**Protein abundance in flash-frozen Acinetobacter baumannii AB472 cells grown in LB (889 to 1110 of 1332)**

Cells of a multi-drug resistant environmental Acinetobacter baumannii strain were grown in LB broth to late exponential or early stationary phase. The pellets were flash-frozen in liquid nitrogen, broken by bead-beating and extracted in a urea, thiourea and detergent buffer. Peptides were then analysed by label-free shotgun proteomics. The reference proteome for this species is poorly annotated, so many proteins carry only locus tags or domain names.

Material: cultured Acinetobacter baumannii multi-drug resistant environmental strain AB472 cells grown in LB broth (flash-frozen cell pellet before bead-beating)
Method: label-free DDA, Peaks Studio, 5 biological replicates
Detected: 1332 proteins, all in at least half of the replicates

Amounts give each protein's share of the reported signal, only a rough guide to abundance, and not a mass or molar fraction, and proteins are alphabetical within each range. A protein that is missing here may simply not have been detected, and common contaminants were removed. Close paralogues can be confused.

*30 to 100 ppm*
ampC – Beta-lactamase [A0ABX6CJ03]
ansA – L-asparaginase 1 [A0ABX6CBL4]
argJ – Arginine biosynthesis bifunctional protein ArgJ [A0ABX6CC96]
astE – Succinylglutamate desuccinylase [A0ABX6CJQ3]
bamA_2 – Translocation and assembly module subunit TamA [A0ABX6CH18]
bap – Bap [A0ABX6CIS4]
bbsG – (R)-benzylsuccinyl-CoA dehydrogenase [A0ABX6CGF4]
bepA_3 – Putative beta-barrel assembly-enhancing protease [A0ABX6CHM3]
calB_2 – Aldehyde dehydrogenase [A0ABX6CDS3]
dadX_2 – Alanine racemase [A0ABX6CH56]
dkgB – 2,5-diketo-D-gluconic acid reductase B [A0ABX6CNC2]
dnaA_1 – Chromosomal replication initiator protein DnaA [A0ABX6C9Z7]
dnaB_1 – Replicative DNA helicase [A0ABX6CHM1]
dusA – tRNA-dihydrouridine(20/20a) synthase [A0ABX6CBZ3]
emrA_1 – Multidrug export protein EmrA [A0ABX6CDD9]
epd – Glyceraldehyde-3-phosphate dehydrogenase [A0ABX6CGR6]
exaE – Transcriptional activator protein ExaE [A0ABX6CMQ2]
fabR_2 – HTH-type transcriptional repressor FabR [A0ABX6CI52]
fbp_1 – Peptidyl-prolyl cis-trans isomerase [A0ABX6CD11]
FQU82_00296 – site-specific DNA-methyltransferase (adenine-specific) [A0ABX6CD98]
FQU82_00392 – Tetratricopeptide repeat protein [A0ABX6CBA7]
FQU82_00553 – PKHD-type hydroxylase [A0ABX6CBS2]
FQU82_00582 – Ancillary SecYEG translocon subunit [A0ABX6CBV4]
FQU82_00643 – Ribosome-associated protein [A0ABX6CC28]
FQU82_01171 – NADH oxidase [A0ABX6CDH8]
FQU82_01490 – Peptidase M15 [A0ABX6CEQ3]
FQU82_01512 – Putative hydro-lyase FQU82_01512 [A0ABX6CEJ9]
FQU82_01676 – Uncharacterized protein [A0ABX6CG75]
FQU82_01830 – Regulatory protein RecX [A0ABX6CGU5]
FQU82_01867 – HTH tetR-type domain-containing protein [A0ABX6CFD2]
FQU82_01876 – SRPBCC family protein [A0ABX6CHK0]
FQU82_01961 – DUF2797 domain-containing protein [A0ABX6CFP2]
FQU82_02053 – Lipoprotein [A0ABX6CG32]
FQU82_02162 – DJ-1/PfpI domain-containing protein [A0ABX6CG87]
FQU82_02202 – Histidine phosphatase family protein [A0ABX6CHP6]
FQU82_02250 – Phospholipase A1 [A0ABX6CI17]
FQU82_02326 – SHOCT domain-containing protein [A0ABX6CIU7]
FQU82_02332 – DsrH like protein [A0ABX6CGQ3]
FQU82_02338 – MoaB/Mog domain-containing protein [A0ABX6CGU6]
FQU82_02355 – Uncharacterized protein [A0ABX6CIB5]
FQU82_02374 – MaoC-like domain-containing protein [A0ABX6CGU2]
FQU82_02436 – tRNA threonylcarbamoyladenosine biosynthesis protein TsaE [A0ABX6CHG0]
FQU82_02471 – Oxidoreductase [A0ABX6CH32]
FQU82_02551 – Pili assembly chaperone N-terminal domain-containing protein [A0ABX6CJI3]
FQU82_02582 – ATP-binding protein [A0ABX6CHI2]
FQU82_02596 – Phosphohistidine phosphatase [A0ABX6CIS1]
FQU82_02605 – Thiamine biosynthesis protein ThiS [A0ABX6CHY2]
FQU82_02647 – Exonuclease domain-containing protein [A0ABX6CHU4]
FQU82_02817 – EAL domain-containing protein [A0ABX6CI18]
FQU82_02835 – BapA prefix-like domain-containing protein [A0ABX6CI34]
FQU82_02967 – AB hydrolase-1 domain-containing protein [A0ABX6CKS2]
FQU82_03137 – Uncharacterized protein [A0ABX6CLG6]
FQU82_03219 – Methyltransferase domain-containing protein [A0ABX6CJ35]
FQU82_03261 – Glucosamine inositolphosphorylceramide transferase 1 N-terminal domain-containing protein [A0ABX6CJB3]
FQU82_03348 – DUF3108 domain-containing protein [A0ABX6CL71]
FQU82_03369 – Lipoprotein [A0ABX6CJH2]
FQU82_03414 – NAD(P)-binding domain-containing protein [A0ABX6CJJ0]
FQU82_03456 – Alpha/beta hydrolase [A0ABX6CJU9]
FQU82_03458 – Uncharacterized protein [A0ABX6CN63]
FQU82_03613 – Single-stranded DNA-binding protein [A0ABX6CKB7]
FQU82_03682 – Ion channel protein Tsx [A0ABX6CKC8]
ftsB – Cell division protein FtsB [A0ABX6CGF0]
ftsY – Signal recognition particle receptor FtsY [A0ABX6CGL8]
gacA – Response regulator GacA [A0ABX6CB10]
gcvH – Glycine cleavage system H protein [A0ABX6CFA1]
gdhA_1 – Glutamate dehydrogenase [A0ABX6CF15]
gntR_2 – D-xylose utilization operon transcriptional repressor [A0ABX6CHF8]
gpi – Glucose-6-phosphate isomerase [A0ABX6CAT7]
gstB_2 – Glutathione S-transferase GST-6.0 [A0ABX6CE10]
gtrOC2 – GtrOC2 [A0ABX6CJJ4]
gtrOC5 – GtrOC5 [A0ABX6CJD6]
gutB – Sorbitol dehydrogenase [A0ABX6CGN5]
hisI – Histidine biosynthesis bifunctional protein HisIE [A0ABX6CBC9]
htrE_2 – Outer membrane usher protein HtrE [A0ABX6CGW3]
hutH – Histidine ammonia-lyase [A0ABX6CKD9]
hutU – Urocanate hydratase [A0ABX6CM82]
iscR_1 – HTH-type transcriptional regulator IscR [A0ABX6CFP4]
ispA – Farnesyl diphosphate synthase [A0ABX6CLE0]
kdgR – Transcriptional regulator KdgR [A0ABX6CFP6]
lcdH – L-gulonate 3-dehydrogenase [A0ABX6CED8]
lipB – Octanoyltransferase [A0ABX6CIR6]
lolA – Outer-membrane lipoprotein carrier protein [A0ABX6CKE1]
lpsB – LpsB [A0ABX6CCK3]
lpxC – UDP-3-O-acyl-N-acetylglucosamine deacetylase [A0ABX6CKG0]
metC – Cystathionine beta-lyase [A0ABX6CJL2]
metR – HTH-type transcriptional regulator MetR [A0ABX6CH44]
mmgC_1 – Acyl-CoA dehydrogenase [A0ABX6CAN2]
mrcB – Penicillin-binding protein 1B [A0ABX6CHI7]
mtnN_2 – 5'-methylthioadenosine/S-adenosylhomocysteine nucleosidase [A0ABX6CCE9]
murB – UDP-N-acetylenolpyruvoylglucosamine reductase [A0ABX6CGS2]
mutL – DNA mismatch repair protein MutL [A0ABX6CGZ4]
mutS – DNA mismatch repair protein MutS [A0ABX6CF77]
nadC – nicotinate-nucleotide diphosphorylase (carboxylating) [A0ABX6CAS4]
ndhC – NADH-quinone oxidoreductase subunit A [A0ABX6CE62]
nit1 – Deaminated glutathione amidase [A0ABX6CC51]
nlhH_1 – Carboxylesterase NlhH [A0ABX6CA66]
nrdR – Transcriptional repressor NrdR [A0ABX6CAZ0]
panD – Aspartate 1-decarboxylase [A0ABX6CEE9]
pap – Polyphosphate:AMP phosphotransferase [A0ABX6CCC8]
parE – DNA topoisomerase 4 subunit B [A0ABX6CMT0]
pdhD – Dihydrolipoyl dehydrogenase [A0ABX6CJB0]
pdxA – 4-hydroxythreonine-4-phosphate dehydrogenase [A0ABX6CL26]
pmrA – PmrA [A0ABX6CIU5]
pqqC – Pyrroloquinoline-quinone synthase [A0ABX6CGU9]
pth – Peptidyl-tRNA hydrolase [A0ABX6CCJ8]
purK_2 – N5-carboxyaminoimidazole ribonucleotide synthase [A0ABX6CFY4]
queE – 7-carboxy-7-deazaguanine synthase [A0ABX6CJR4]
queF – NADPH-dependent 7-cyano-7-deazaguanine reductase [A0ABX6CHR6]
queH – Epoxyqueuosine reductase QueH [A0ABX6CGJ3]
rapZ – RNase adapter protein RapZ [A0ABX6CDV2]
rbfA – Ribosome-binding factor A [A0ABX6CCB2]
rcsC_6 – histidine kinase [A0ABX6CJ90]
rhdA – Sulfurtransferase [A0ABX6CP90]
ribE – Riboflavin synthase [A0ABX6CB05]
ribF – Riboflavin biosynthesis protein [A0ABX6CA58]
rlmA – 23S rRNA (Guanine(745)-N(1))-methyltransferase [A0ABX6CK01]
rlmB_2 – 23S rRNA (Guanosine-2'-O-)-methyltransferase RlmB [A0ABX6CIX7]
rlmL – Ribosomal RNA large subunit methyltransferase K/L [A0ABX6CE39]
rluA_2 – Dual-specificity RNA pseudouridine synthase RluA [A0ABX6CLX5]
rluB – Pseudouridine synthase [A0ABX6CDC0]
rluD – Pseudouridine synthase [A0ABX6CFA4]
rnc – Ribonuclease 3 [A0ABX6CIB6]
rph – Ribonuclease PH [A0ABX6CA88]
rpmC – Large ribosomal subunit protein uL29 [A0ABX6CJI1]
rppH – RNA pyrophosphohydrolase [A0ABX6CBJ9]
rpsL – Small ribosomal subunit protein uS12 [A0ABX6CEH5]
rsmH – Ribosomal RNA small subunit methyltransferase H [A0ABX6CKI0]
sadH_2 – Oxidoreductase SadH [A0ABX6CQL1]
scoB – Succinyl-CoA:3-ketoacid coenzyme A transferase subunit B [A0ABX6CFV2]
surE_2 – 5'-nucleotidase SurE [A0ABX6CLK0]
tenA – Aminopyrimidine aminohydrolase [A0ABX6CNU8]
tolC – Outer membrane protein TolC [A0ABX6CB37]
trpC – Indole-3-glycerol phosphate synthase [A0ABX6CI59]
truA – tRNA pseudouridine synthase A [A0ABX6CBK7]
truB – tRNA pseudouridine synthase B [A0ABX6CJY4]
tsaB – tRNA threonylcarbamoyladenosine biosynthesis protein TsaB [A0ABX6CEW5]
tsaQ1_1 – HTH-type transcriptional regulator TsaQ1/TsaQ2 [A0ABX6CGA5]
tusD – Sulfurtransferase TusD [A0ABX6CGP5]
ubiB_1 – ABC1 atypical kinase-like domain-containing protein [A0ABX6CBC6]
ubiB_2 – Protein kinase UbiB [A0ABX6CBS0]
ubiG_3 – Ubiquinone biosynthesis O-methyltransferase [A0ABX6CHL0]
ubiI – 2-octaprenylphenol hydroxylase [A0ABX6CFB5]
uppS – Ditrans,polycis-undecaprenyl-diphosphate synthase ((2E,6E)-farnesyl-diphosphate specific) [A0ABX6CGU1]
uvrB – UvrABC system protein B [A0ABX6CI89]
wzc – Wzc [A0ABX6CAF7]
xcpQ – Type II secretion system protein D [A0ABX6CDD6]
yafJ – Glutamine amidotransferase YafJ [A0ABX6CFF0]
ybaB – Nucleoid-associated protein FQU82_01975 [A0ABX6CIS5]
ybdL – Methionine aminotransferase [A0ABX6CKB0]
ydiU – Protein nucleotidyltransferase YdiU [A0ABX6CNK5]
yhhW_2 – Quercetin 2,3-dioxygenase [A0ABX6CI06]
yidC – Membrane protein insertase YidC [A0ABX6CBN7]
znuC – Zinc import ATP-binding protein ZnuC [A0ABX6CBU8]

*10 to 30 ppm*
ahr – Aldehyde reductase Ahr [A0ABX6CKG2]
bamE – Outer membrane protein assembly factor BamE [A0ABX6CCY6]
bauC – methylmalonate-semialdehyde dehydrogenase (CoA acylating) [A0ABX6CHG2]
betI_3 – HTH-type transcriptional regulator BetI [A0ABX6CDT0]
bfr_1 – Bacterioferritin [A0ABX6CCU9]
bigR – Biofilm growth-associated repressor [A0ABX6CFH0]
birA – Bifunctional ligase/repressor BirA [A0ABX6CDA5]
cmpR_1 – HTH-type transcriptional activator CmpR [A0ABX6CBJ4]
dacD – D-alanyl-D-alanine carboxypeptidase DacD [A0ABX6CI93]
dld – Quinone-dependent D-lactate dehydrogenase [A0ABX6CC29]
dsdA – Probable D-serine dehydratase [A0ABX6CDX5]
fabR_1 – HTH-type transcriptional repressor FabR [A0ABX6CA90]
fadJ_1 – 3-hydroxyisobutyryl-CoA hydrolase [A0ABX6CAN0]
fadJ_2 – Fatty acid oxidation complex subunit alpha [A0ABX6CJ74]
fosB – Metallothiol transferase FosB [A0ABX6CKW2]
FQU82_00519 – HTH tetR-type domain-containing protein [A0ABX6CBY3]
FQU82_00654 – Uncharacterized protein [A0ABX6CCC1]
FQU82_00826 – 5'-nucleotidase [A0ABX6CDV8]
FQU82_01545 – Type VI secretion system-associated protein TagF [A0ABX6CGH9]
FQU82_01706 – N-acetyltransferase domain-containing protein [A0ABX6CGA4]
FQU82_01723 – Cytochrome ubiquinol oxidase subunit I [A0ABX6CF55]
FQU82_01765 – Uncharacterized protein [A0ABX6CF62]
FQU82_02201 – Oxidoreductase [A0ABX6CGD4]
FQU82_02357 – Iron-containing redox enzyme family protein [A0ABX6CGS7]
FQU82_02403 – Uncharacterized protein [A0ABX6CH30]
FQU82_02417 – 5-carboxymethyl-2-hydroxymuconate Delta-isomerase [A0ABX6CGY2]
FQU82_02450 – Lipoprotein [A0ABX6CH08]
FQU82_02467 – Flavin reductase like domain-containing protein [A0ABX6CH27]
FQU82_02554 – Spore coat protein U/FanG domain-containing protein [A0ABX6CHB4]
FQU82_02566 – NirD/YgiW/YdeI family stress tolerance protein [A0ABX6CJJ5]
FQU82_03117 – PNPLA domain-containing protein [A0ABX6CKF5]
FQU82_03174 – Chemotaxis protein [A0ABX6CIZ2]
FQU82_03338 – Uncharacterized protein [A0ABX6CJE0]
FQU82_03420 – MlaB-like STAS domain-containing protein [A0ABX6CJL1]
FQU82_03448 – Uncharacterized protein [A0ABX6CKB3]
FQU82_03592 – CENP-V/GFA domain-containing protein [A0ABX6CK35]
FQU82_03642 – HTH arsR-type domain-containing protein [A0ABX6CML3]
glsA – Glutaminase [A0ABX6CEA6]
hemH – Ferrochelatase [A0ABX6CBG1]
hmrR_2 – HTH-type transcriptional regulator HmrR [A0ABX6CEV5]
iscA – Iron-binding protein IscA [A0ABX6CIG5]
lip1 – Lipase 1 [A0ABX6CD58]
lutR – HTH-type transcriptional regulator LutR [A0ABX6CFK4]
mltB – Membrane-bound lytic murein transglycosylase B [A0ABX6CHU9]
mmuM – Homocysteine S-methyltransferase [A0ABX6CCX0]
murU – N-acetylmuramate alpha-1-phosphate uridylyltransferase [A0ABX6CIB2]
mutS2 – Endonuclease MutS2 [A0ABX6CHW7]
ndh – NADH dehydrogenase [A0ABX6CJR6]
paaF_1 – 2,3-dehydroadipyl-CoA hydratase [A0ABX6CCZ3]
pda1 – Pda1 [A0ABX6CJ89]
pdxB – Erythronate-4-phosphate dehydrogenase [A0ABX6CIP4]
pqiB – Paraquat-inducible protein B [A0ABX6CHA0]
ptsP – phosphoenolpyruvate--protein phosphotransferase [A0ABX6CBI8]
pyrD – Dihydroorotate dehydrogenase (quinone) [A0ABX6CID3]
rdmC – Aclacinomycin methylesterase RdmC [A0ABX6CD65]
rsmB – 16S rRNA (cytosine(967)-C(5))-methyltransferase [A0ABX6CKH7]
rutF_1 – FMN reductase (NADH) RutF [A0ABX6CCD3]
ruvB_1 – DNA polymerase III subunit gamma/tau [A0ABX6CIC7]
scpB – Segregation and condensation protein B [A0ABX6CED6]
slyX – Protein SlyX [A0ABX6CBN4]
sphX – Protein SphX [A0ABX6CLM1]
thiD – hydroxymethylpyrimidine kinase [A0ABX6CCK6]
trmB_2 – tRNA (guanine-N(7)-)-methyltransferase [A0ABX6CE51]
tsaC – Threonylcarbamoyl-AMP synthase [A0ABX6CCB9]
tsaQ1_2 – HTH-type transcriptional regulator TsaQ1/TsaQ2 [A0ABX6CEQ8]
ubiH – 2-octaprenyl-6-methoxyphenol hydroxylase [A0ABX6CEV4]
ureG – Urease accessory protein UreG [A0ABX6CD74]
yacG – DNA gyrase inhibitor YacG [A0ABX6CBG3]
znuA – High-affinity zinc uptake system protein ZnuA [A0ABX6CAU5]